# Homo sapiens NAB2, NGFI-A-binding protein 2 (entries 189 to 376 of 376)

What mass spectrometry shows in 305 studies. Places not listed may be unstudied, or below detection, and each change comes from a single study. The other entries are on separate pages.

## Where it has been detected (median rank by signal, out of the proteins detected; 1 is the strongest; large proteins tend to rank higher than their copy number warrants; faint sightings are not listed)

  iPSC-derived neural cells  rank 5300 of 8300 (1 study)
  A549 cells  rank 5200 of 8000 (4 studies, 3600 to 6200)
  Calu-3 cells  rank 5000 of 7400 (1 study)
  1BR3-hTERT cells  rank 5100 of 7400 (1 study)
  LS1034 cells  rank 5300 of 7900 (1 study)
  cultured cancer cells  rank 5500 of 8300 (1 study)
  SK-MEL-147 cells  rank 5500 of 8000 (1 study)
  NALM-6 cells  rank 5600 of 8100 (1 study)
  kidney tubular epithelial cells  rank 6100 of 9200 (1 study)
  COR-L24 cells  rank 5900 of 8500 (1 study)
  lymphoma cell lines  rank 6300 of 9100 (1 study)

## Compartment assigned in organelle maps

  nucleus  NCI-H1568 cells, NCI-H1975 cells, NCI-H2009 cells, SGBS preadipocytes, U2OS cells

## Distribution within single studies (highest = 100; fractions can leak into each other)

  bone cancer cell lines 100, soft tissue cancer cell lines 51, skin cancer cell lines 43, autonomic ganglia cancer cell lines 38, down to haematopoietic and lymphoid cancer cell lines 24
  LCC2 cells 100, MCF7 cells 94, BT-549 cells 79, HCC1187 cells 72, down to HCC70 cells 51
  MCF7 cells 100, MDA-MB-157 cells 67, HCC38 cells 65, HCC1143 cells 56, down to HCC1419 cells 45
  foreskin fibroblasts 100, embryoid bodies 77, induced pluripotent stem cells 30
  RKO cells 100, induced pluripotent stem cells 34, HT-29 cells 17
  foreskin fibroblasts 100, embryonic stem cells 49, embryoid bodies 49
  G-361 cells 100, SK-MEL-3 cells 93, A375 cells 91, SH-4 cells 60, down to SK-MEL-1 cells 48
  TMD5 cells 100, MHH-CALL-2 cells 90, SEM cells 86, LC4-1 cells 82, down to REH cells 37
  KYSE-270 cells 100, TT cells 85, COR-L24 cells 35, SU.86.86 cells 17
  CAL-33 cells 100, SK-N-AS cells 89, HEK293T cells 29, Jurkat cells 18
  HCT116 cells 100, U2OS cells 86, RPE1 cells 59, HEK293T cells 25
  HLE cells 100, HLF cells 85, HuH-6 cells 82, PH5CH hepatocytes 56, down to SNU-387 cells 21
  MCF7 cells 100, SK-MEL-2 cells 88, K562 cells 42, NCI-H1975 cells 37, down to BLM cells 17
  NLF cells 100, SH-SY5Y cells 33, NBL-S cells 27
  K562 cells 100, MOLM-16 cells 79, NOMO-1 cells 41

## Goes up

  primary B cells isolated from human peripheral blood and cultured | EBV infection (2 days) vs uninfected | 2.1x (n=3)
  primary B cells isolated from human peripheral blood and cultured | EBV infection (4 days) vs uninfected | 1.7x (n=3)
  primary B cells isolated from human peripheral blood and cultured | EBV infection (7 days) vs uninfected | 1.6x (n=3)
  embryoid bodies differentiated from human hi12 iPSCs vs human hi12 induced pluripotent stem cells | embryoid bodies vs iPSCs | 2.5x (n=3)
  laser-microdissected epithelial cells from human fallopian tube lesions and high-grade serous carcinoma | invasive carcinoma vs FOXJ1-negative epithelium | 2.4x (n=6)
  human fibroblast cells | Sendai virus (6 h) vs uninfected | 1.3x (n=2)
  human fibroblast cells | Sendai virus (8 h) vs uninfected | 1.4x (n=2)
  human HCCLM3 hepatocellular carcinoma cells | TGFB1 (10 ng/mL, 48 h) vs untreated | 2.2x (n=3)
  human HEK293 Flp-In T-REx cells with tetracycline-induced KRAS-APEX2 fusion | KRAS G13D vs wild-type KRAS expression | 2x (n=3)
  human HepG2 hepatoma cells | diclofenac plus interleukin-6 vs interleukin-6 alone | 1.7x (n=3)
  human HT-1080 fibrosarcoma cells | elesclomol with CuCl2 vs vehicle (DMSO) | 1.4x (n=3)
  human hTERT-RPE-1 cells synchronised with palbociclib | 6 h (S phase) vs 0 h after release from palbociclib arrest | 1.4x (n=2)
  human hTERT-RPE-1 cells synchronised with palbociclib | 10 h (G2) vs 0 h after release from palbociclib arrest | 1.4x (n=2)
  human Huh7 hepatoma cells | MERS-CoV infection (24 h) vs mock | 1.3x (n=3)
  H9 human embryonic stem cells differentiating into induced neurons by NGN2 induction | day 4 vs day 0 of neuronal differentiation | 1.3x (n=2)
  H9 human embryonic stem cells differentiating into induced neurons by NGN2 induction | day 6 vs day 0 of neuronal differentiation | 1.3x (n=2)
  H9 human embryonic stem cells differentiating into induced neurons by NGN2 induction | day 8 vs day 0 of neuronal differentiation | 1.5x (n=2)
  H9 human embryonic stem cells differentiating into induced neurons by NGN2 induction | day 10 vs day 0 of neuronal differentiation | 1.7x (n=2)
  H9 human embryonic stem cells differentiating into induced neurons by NGN2 induction | day 12 vs day 0 of neuronal differentiation | 1.5x (n=2)
  human iPSC-derived cells carrying doxycycline-inducible NGN2, cultured feeder-free | day 7 of neuronal induction vs undifferentiated iPSCs | 1.5x (n=3)
  human iPSC-derived cells carrying doxycycline-inducible NGN2, cultured feeder-free | day 14 of neuronal induction vs undifferentiated iPSCs | 1.9x (n=3)
  human induced pluripotent stem cells 201B7 vs human dermal fibroblasts HDF1388 in culture | iPSC 201B7 vs parental dermal fibroblasts | 1.7x (n=3)
  human iPSC-derived (KOLF2.1J) neurons differentiated for 21 days | HSV-1 (MOI 1, 5 days) vs mock infection | 1.7x (n=3)
  human JMSU1 bladder cancer cells | erdafitinib-resistant vs parental | 2x (n=3)
  human Jurkat T cells | activation for 6 h vs unstimulated | 4.8x (n=3)
  human Jurkat T cells | activation for 18 h vs unstimulated | 5.5x (n=3)
  human K562 leukemia cells | CDS2 knockout vs control sgRNA | 1.8x (n=4)
  human K562 chronic myeloid leukemia cells and their imatinib-resistant derivative ImR | imatinib-resistant ImR vs parental K562, both drug-free | 1.5x (n=4)
  human KASUMI-10 acute lymphoblastic leukemia cells | triciribine (24 h) vs DMSO (24 h) | 1.3x (n=4)
  human KASUMI-2 acute lymphoblastic leukemia cells | triciribine (24 h) vs DMSO (24 h) | 1.5x (n=4)
  human MCF-7 breast cancer cells | FGF2 (24 h) vs control | 2.6x (n=3)
  human MCF-7 breast cancer cells | FGF4 (24 h) vs control | 2.5x (n=3)
  Mel-167 circulating melanoma tumor cell line with doxycycline-inducible CTTN shRNA | doxycycline-induced CTTN knockdown vs uninduced | 1.8x (n=3)
  human OCI-Ly18 diffuse large B cell lymphoma cells | EZH2 inhibitor vs DMSO | 1.5x (n=4)
  human OCI-Ly18 diffuse large B cell lymphoma cells | DOT1L inhibitor plus EZH2 inhibitor vs DMSO | 1.7x (n=4)
  human OMM2.5 uveal melanoma cells expressing Cas9 with a doxycycline-inducible CDS2 sgRNA | doxycycline-induced CDS2 knockout vs DMSO vehicle | 1.4x (n=3)
  human OV231 ovarian cancer cells | wheldone (1 µM, 24 h) vs DMSO | 1.7x (n=3)
  human SKBR3 cells | 10-fold excess cysteine vs complete medium (24 h) | 3.3x (n=3)
  human SK-N-BE2 neuroblastoma cells | VZV infection (48 h) vs uninfected | 2.2x (n=12)
  human THP-1 monocytic cells | 40 nM bis-HTE-dd-cGAMP for 18 h vs untreated | 2.2x (n=4)
  PMA-differentiated human THP-1 macrophages vs human THP-1 cells | PMA-differentiated M0 macrophages vs undifferentiated THP-1 monocytes | 1.9x (n=3)
  human naive pluripotent stem cells differentiated in 2D culture toward trophectoderm | 2% DMSO vs N2B27 medium without DMSO | 1.5x
  human U1 promonocytic cells latently infected with HIV-1 | prostratin vs untreated | 2x (n=3)
  human U1 promonocytic cells latently infected with HIV-1 | DON vs untreated | 1.6x (n=3)
  human U1 promonocytic cells latently infected with HIV-1 | DON plus prostratin vs untreated | 2.5x (n=3)
  human U251 glioblastoma cells under continuous temozolomide treatment | temozolomide for 3 days vs untreated | 2.3x (n=5)
  human U251 glioblastoma cells under continuous temozolomide treatment | temozolomide for 6 days vs untreated | 3.4x (n=5)
  human U251 glioblastoma cells under continuous temozolomide treatment | temozolomide for 10 days vs untreated | 2x (n=5)
  human U251 glioblastoma cells under continuous temozolomide treatment | temozolomide for 13 days vs untreated | 1.7x (n=5)
  human U937 promonocytic cells | prostratin vs untreated | 1.6x (n=3)
  human U937 promonocytic cells | DON vs untreated | 1.4x (n=3)
  human U937 promonocytic cells | DON plus prostratin vs untreated | 2.3x (n=3)
  tissue-engineered human veins | reconditioning with whole blood vs decellularized | 2x (n=15)
  human VL-17A cells (HepG2 derivative overexpressing alcohol dehydrogenase and CYP2E1) | 100 mM ethanol for 48 h vs untreated | 2x (n=5)

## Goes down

  human 22Rv1 prostate cancer cells vs human RWPE-1 benign prostate epithelial cells | 22Rv1 prostate cancer cells vs benign RWPE-1 cells, both in MEM | 2.5x (n=3)
  human A375 melanoma cells | BRAF inhibitor-resistant vs sensitive A375 cells | 2.4x (n=3)
  human A673 Ewing sarcoma cells | 3D culture vs 2D adherent culture, control shGFP cells | 1.3x (n=3)
  human A673 Ewing sarcoma cells with doxycycline-inducible EWSR1-FLI1 shRNA | doxycycline-induced EWSR1-FLI1 knockdown vs untreated | 1.7x (n=3)
  human ASC/TERT1 adipose-derived mesenchymal stem cells carrying an empty vector | osteogenic induction for 14 days vs growth medium (day 0), mock control cells | 1.6x (n=3)
  human neural stem cells differentiated in culture for 14 days vs human neural stem cells in culture | 14 days of differentiation (PBS) vs undifferentiated | 1.8x (n=3)
  human EW-3 Ewing sarcoma cells with doxycycline-inducible EWSR1-ERG shRNA | doxycycline-induced EWSR1-ERG knockdown vs untreated | 1.7x (n=3)
  human gingival fibroblasts cultured in vitro | HSV-1 infection 72 h vs 0 h | 1.5x (n=3)
  human HEK293T cells | MG132 vs DMSO in cysteine-free medium | 2.6x (n=4)
  human HMC3 microglial cells | narciclasine (24 h) vs DMSO | 1.5x (n=3)
  human HMC3 microglial cells | Torin2 (24 h) vs DMSO | 1.7x (n=3)
  NP-40-insoluble fraction of human IMR90 lung fibroblasts | replicative senescent vs proliferative | 2x (n=4)
  NP-40-insoluble fraction of human IMR90 lung fibroblasts | replicative senescent vs proliferative, both ATP-supplemented | 1.8x (n=4)
  NP-40-soluble fraction of human IMR90 lung fibroblasts | replicative senescent vs proliferative | 1.6x (n=4)
  NP-40-soluble fraction of human IMR90 lung fibroblasts | replicative senescent vs proliferative, both ATP-supplemented | 1.8x (n=4)
  total lysate of human IMR90 lung fibroblasts | replicative senescent vs proliferative | 1.9x (n=4)
  proliferative early-passage human IMR90 lung fibroblasts | DMAG-17 (3 days) vs untreated | 2x (n=3)
  proliferative early-passage human IMR90 lung fibroblasts | serum starvation (0.01% FBS, 1 day) vs complete medium | 1.5x (n=3)
  human IMR90 lung fibroblasts | replicative senescence vs proliferative cells | 1.7x (n=4)
  human IMR90 lung fibroblasts | replicative senescence vs proliferative | 1.5x (n=4)
  human hiPSC-derived Ngn2-induced neurons vs human hiPSCs | Ngn2-induced neurons (18 days) vs hiPSCs | 2x (n=2)
  human Ff-I01 iPSCs differentiated into hepatocyte-like cells in 2D culture | day 4 of differentiation vs day 0 iPSCs | 1.7x (n=2)
  human Ff-I01 iPSCs differentiated into hepatocyte-like cells in 2D culture | day 7 of differentiation vs day 0 iPSCs | 3.3x (n=3)
  human Ff-I01 iPSCs differentiated into hepatocyte-like cells in 2D culture | day 9 of differentiation vs day 0 iPSCs | 3.4x (n=3)
  human Ff-I01 iPSCs differentiated into hepatocyte-like cells in 2D culture | day 11 of differentiation vs day 0 iPSCs | 2.5x (n=3); this study has 3 more such comparisons
  NP-40-soluble proteins of human K562 cells | heat shock (0 h recovery) vs mock shock | 1.6x (n=3)
  NP-40-soluble proteins of human K562 cells | heat shock (1 h recovery) vs mock shock | 1.8x (n=3)
  NP-40-soluble proteins of human K562 cells | heat shock (2 h recovery) vs mock shock | 1.7x (n=3)
  human LNCaP prostate cancer cells vs human RWPE-1 benign prostate epithelial cells | LNCaP prostate cancer cells vs benign RWPE-1 cells, both in MEM | 4.2x (n=3)
  human MCF7 breast cancer cells | co-culture with MDA-MB-231 cells (24 h, Transwell) vs culture alone | 1.4x (n=3)
  human MCF7 breast cancer cells | long-term estrogen-deprived (LTED) vs parental, both serum-starved and unstimulated | 2x (n=3)
  human MCF7 breast cancer cells | tamoxifen-resistant (TAMR) vs parental, both serum-starved and unstimulated | 3.1x (n=3)
  human MCF7 breast cancer cells | long-term estrogen-deprived (LTED) cells in their own estrogen-free medium vs parental cells in normal medium | 2.5x (n=3)
  human MCF7 breast cancer cells | tamoxifen-resistant (TAMR) cells with 4-hydroxytamoxifen vs parental cells in normal medium | 3x (n=3)
  human MCF7 breast cancer cells | long-term estrogen deprivation vs parental regular medium | 2x (n=3)
  human PANC-1 pancreatic cancer cells | RMC-7977 (168 h) vs DMSO | 2.5x (n=3)
  human pancreatic ductal adenocarcinoma cells | JWJ-01-306 (5 days) vs DMSO | 1.7x (n=3)
  human PC3 prostate cancer cells vs human RWPE-1 benign prostate epithelial cells | PC3 prostate cancer cells vs benign RWPE-1 cells, both in MEM | 2.3x (n=3)
  human RD-ES Ewing sarcoma cells with doxycycline-inducible EWSR1-FLI1 shRNA | doxycycline-induced EWSR1-FLI1 knockdown vs untreated | 2.2x (n=3)
  human ReNcell neural stem cells differentiated into neurons | day 8 vs day 0 of neuronal induction, 2D culture | 1.6x (n=2)
  human RPE1 cells arrested in G1 with palbociclib | palbociclib alone (enlarged) vs palbociclib plus Torin1 for 6 days | 2x (n=3)
  human RPE1 cells arrested in G1 with palbociclib | enlarged cells vs contact-inhibited cells, both in palbociclib for 6 days | 1.5x (n=3)
  human RWPE-1 benign prostate epithelial cells | KSFM vs MEM culture medium in RWPE-1 cells | 1.6x (n=3)
  human SH-SY5Y neuroblastoma cells | differentiation for 10 days vs undifferentiated, wild type | 2.1x (n=3)
  human SK-N-BE2 neuroblastoma cells expressing Cas9 | MPP8 knockout vs non-targeting control | 1.5x (n=3)
  human SUM159 breast cancer cells | MZ1-resistant vs parental | 1.8x (n=4)

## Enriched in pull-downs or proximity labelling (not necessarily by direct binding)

  anti-Flag BAR pull-downs from human MCF7-Tet-Off cells with inducible ERα-Flag | ERα-Flag BAR without doxycycline vs with doxycycline (ERα-Flag silenced) | 11x (n=3)
  neutravidin pull-downs of biotinylated proteins from human NB4 cells expressing BirA ligase | C/EBPα p42-BirA vs BirA alone | 7.3x (n=8)
  neutravidin pull-downs of biotinylated proteins from human NB4 cells expressing BirA ligase | C/EBPα p30-BirA vs BirA alone | 2.9x (n=4)
  streptavidin pull-downs from human U2OS cells expressing myc-BirA* constructs | myc-BirA*-TLE1 proximity labelling vs myc-BirA* alone | quantified only in TLE1 bait (n=2)
  immunoprecipitates from human U2OS cells | anti-SUMO2/3 IP vs control IgG IP, in wild-type cells | quantified only in WT SUMO2/3 IP (n=3)
  immunoprecipitates from human U2OS cells | anti-SUMO2/3 IP vs control IgG IP, in SENP3 knockout cells | quantified only in KO SUMO2/3 IP (n=3)

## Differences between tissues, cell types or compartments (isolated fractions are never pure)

  Homo sapiens | cultured fibroblasts vs cultured keratinocytes | 3.5x higher (n=5)
  laser-microdissected epithelial cells from human fallopian tube lesions and high-grade serous carcinoma | FOXJ1-positive vs FOXJ1-negative epithelium | 1.9x lower (n=25)
  Homo sapiens | fibroblasts vs iPSCs | 3.2x higher (n=3)
  Homo sapiens | foreskin fibroblasts vs H9 embryonic stem cells | 1.4x higher (n=3)
  Homo sapiens | foreskin fibroblasts vs HS980 embryonic stem cells | 2x higher (n=3)
  Homo sapiens | HCT116 vs HCT15 cells, both with BSA vehicle | 1.9x lower (n=6)
  Homo sapiens | HLE cells vs PH5CH hepatocytes | 1.8x higher (n=3)
  Homo sapiens | RKO cells vs iPSCs | 2.8x higher (n=3)
  Homo sapiens skeletal muscle fibers | fast-twitch vs slow-twitch fibers, before training | quantified only in Fast fibers pre (n=5)

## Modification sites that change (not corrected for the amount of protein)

  S147 phosphorylation (Q15742): human pluripotent stem cells differentiating into cerebral organoids | 8 days vs 0 min of differentiation | 1.3x higher (n=4)
  S159 phosphorylation (Q15742): human BL-2 Burkitt lymphoma cells | 30 min anti-IgM stimulation vs unstimulated, both with DMSO solvent | 1.6x higher (n=2)
  S159 phosphorylation (Q15742): human DLD-1 cells | 10% serum (10 min) vs untreated | 2.4x higher (n=4)
  S159 phosphorylation (Q15742): human Jurkat T cells | activation for 15 min vs unstimulated | 2.3x higher (n=3)
  S159 phosphorylation (Q15742): human Jurkat T cells | activation for 6 h vs unstimulated | 12x higher (n=3)
  S159 phosphorylation (Q15742): human Jurkat T cells | activation for 18 h vs unstimulated | 23x higher (n=3)
  S159 phosphorylation (Q15742): human OVCAR5 ovarian cancer cells | cisplatin for 24 h vs untreated, V5 control cells | 1.6x higher (n=4)
  S159 phosphorylation (Q15742): human OVCAR5 ovarian cancer cells | cisplatin for 24 h vs untreated, V5-CT45 cells | 1.8x higher (n=4)
  S159 and/or S162 phosphorylation (Q15742): human retinal pigment epithelial cells | USP7 inhibitor (2 h) vs untreated | 1.5x higher (n=3)
  S159 and/or S162 phosphorylation (Q15742): human retinal pigment epithelial cells | okadaic acid vs untreated | 1.5x higher (n=3)
  S162 phosphorylation (Q15742): human BL-2 Burkitt lymphoma cells | 30 min anti-IgM stimulation vs unstimulated, both with DMSO solvent | 1.9x higher (n=2)
  S162 phosphorylation (Q15742): human BT-474 cells | 10% serum (10 min) vs untreated | 5.3x higher (n=4)
  S162 phosphorylation (Q15742): human cardiac myocytes (HCM) in culture | 10% serum (10 min) vs untreated | 1.5x higher (n=4)
  S162 phosphorylation (Q15742): human DLD-1 cells | 10% serum (10 min) vs untreated | 2.6x higher (n=4)
  S162 phosphorylation (Q15742): human Jurkat T cells | activation for 6 h vs unstimulated | 9.6x higher (n=3)
  S162 phosphorylation (Q15742): human Jurkat T cells | activation for 18 h vs unstimulated | 18x higher (n=3)
  S162 phosphorylation (Q15742): human MCF-7 breast cancer cells | FGF4 (1 h) vs untreated | 3.3x higher (n=3)
  S171 phosphorylation (Q15742): human Jurkat T cells | activation for 6 h vs unstimulated | 8.6x higher (n=3)
  S171 phosphorylation (Q15742): human Jurkat T cells | activation for 18 h vs unstimulated | 23x higher (n=3)
  S171 phosphorylation (Q15742): human MCF-7 breast cancer cells | FGF4 (1 h) vs untreated | 1.8x higher (n=3)
  S171 phosphorylation (Q15742): human OVCAR5 ovarian cancer cells | cisplatin for 24 h vs untreated, V5 control cells | 2.6x higher (n=4)
  S171 phosphorylation (Q15742): human PANC-1 pancreatic carcinoma cells | vvDD-IL2 vaccinia virus infection vs mock | 1.5x higher (n=4)
  S171 phosphorylation (Q15742): human RPE1 epithelial cells | DYRK1B-SFB overexpression (doxycycline, 36 h) vs DYRK1B control line | 1.8x higher (n=2)
  S171 phosphorylation (Q15742): differentiated human SGBS adipocytes at day 12 | 2 µM rosiglitazone vs solvent control | quantified only in solvent (n=4)
  S171 phosphorylation (Q15742): human skin-derived mast cells cultured from skin | SCF (8 min) vs untreated | 2.4x lower (n=3)
  S171 phosphorylation (Q15742): human skin-derived mast cells cultured from skin | SCF (30 min) vs untreated | 2.2x lower (n=3)
  S171 phosphorylation (Q15742): human skin-derived mast cells cultured from foreskin tissue | SCF (8 min) vs untreated | 2.4x lower (n=3)
  S171 phosphorylation (Q15742): human skin-derived mast cells cultured from foreskin tissue | SCF (30 min) vs untreated | 2.2x lower (n=3)
  S171 phosphorylation (Q15742): human pluripotent stem cells differentiating into cerebral organoids | 4 days vs 0 min of differentiation | 1.4x higher (n=4)
  S171 phosphorylation (Q15742): human pluripotent stem cells differentiating into cerebral organoids | 8 days vs 0 min of differentiation | 1.4x higher (n=4)
  S171 phosphorylation (Q15742): human T24 bladder cancer cells | hypoxia and glucose deprivation vs normoxia and glucose-replete | 2.4x higher (n=3)
  S479 phosphorylation (Q15742): human BT-474 cells | 10% serum (10 min) vs untreated | 2.1x higher (n=4)
  S479 phosphorylation (Q15742): human cardiac myocytes (HCM) in culture | 10% serum (10 min) vs untreated | 1.7x lower (n=4)
  S479 phosphorylation (Q15742): human MCF7 breast cancer cells | tamoxifen-resistant (TAMR) vs parental, both serum-starved and unstimulated | 4.5x lower (n=3)
  S479 phosphorylation (Q15742): human pancreatic ductal adenocarcinoma cells | copanlisib (24 h) vs vehicle control (24 h) | 2.1x higher (n=3)
  S515 phosphorylation (Q15742): human PANC-1 pancreatic carcinoma cells | vvDD-IL2 vaccinia virus infection vs mock | 2x higher (n=4)
  S6 phosphorylation (Q15742): human 59M ovarian cancer cells | CT45 siRNA vs control siRNA, untreated | 2.1x lower (n=4)
  S6 phosphorylation (Q15742): human retinal pigment epithelial cells | USP7 inhibitor (2 h) vs untreated | 1.3x lower (n=3)
  S6 phosphorylation (Q15742): human retinal pigment epithelial cells | okadaic acid vs untreated | 1.5x lower (n=3)
  S6 phosphorylation (Q15742): differentiated human SGBS adipocytes at day 12 vs human SGBS preadipocytes | differentiated adipocytes (solvent) vs preadipocytes | 2.8x lower (n=4)
  S6 phosphorylation (Q15742): human pluripotent stem cells differentiating into cerebral organoids | 4 days vs 0 min of differentiation | 1.3x higher (n=4)
  S6 phosphorylation (Q15742): human pluripotent stem cells differentiating into cerebral organoids | 8 days vs 0 min of differentiation | 1.3x higher (n=4)
  T136 phosphorylation (Q15742): human retinal pigment epithelial cells | okadaic acid vs untreated | 2.9x higher (n=3)
  T434 phosphorylation (Q15742): human MCF7 breast cancer cells | tamoxifen-resistant (TAMR) vs parental, both serum-starved and unstimulated | 6x lower (n=3)
  T8 phosphorylation (Q15742): human HaCaT cells | 10% serum (10 min) vs untreated | 18x higher (n=4)
  T8 phosphorylation (Q15742): human ML-1 cells | 10% serum (10 min) vs untreated | 150x lower (n=4)